Candida albicans Cic1p (CIC1) [A0A1D8PPJ1]

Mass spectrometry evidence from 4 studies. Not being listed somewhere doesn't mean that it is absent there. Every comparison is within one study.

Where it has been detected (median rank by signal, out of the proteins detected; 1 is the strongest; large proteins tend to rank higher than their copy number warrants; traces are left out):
- cultured cells  no. 1100 of 3600 (3 studies, 450 to 1200)
- bone marrow-derived macrophages (Mus musculus with Candida albicans)  no. 3700 of 9300 (1 study)

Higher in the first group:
- Candida albicans SC5314 cells | Spider medium vs YNB minimal medium | 2× (n=4)